# Pseudomonas putida ccmF – Holocytochrome c synthetase

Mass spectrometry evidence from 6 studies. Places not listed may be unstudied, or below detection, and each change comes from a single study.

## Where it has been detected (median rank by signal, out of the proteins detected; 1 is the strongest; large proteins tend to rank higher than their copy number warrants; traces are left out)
* cultured cells; #1700 of 2600 (3 studies, 1200 to 1800)

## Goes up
* evolved strain LSM1 vs parental strain JE3692, both in glucose minimal medium, in cells of engineered Pseudomonas putida KT2440 strains: quantified only in Evolved glucose (n=4)

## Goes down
* p-coumarate added to D-alanine and L-malate vs D-alanine and L-malate alone, in engineered Pseudomonas putida KT2440 strain grown in M9 minimal medium: 1.9× (n=3)
* isoprenol vs no isoprenol, in Pseudomonas putida KT2440 strain HGL0496 cultured in M9 glucose medium: 1.6× (n=3)
* 48 h vs 8 h in deepwell plates, in Pseudomonas putida KT2440 engineered strain 2595: 3.6× (n=3)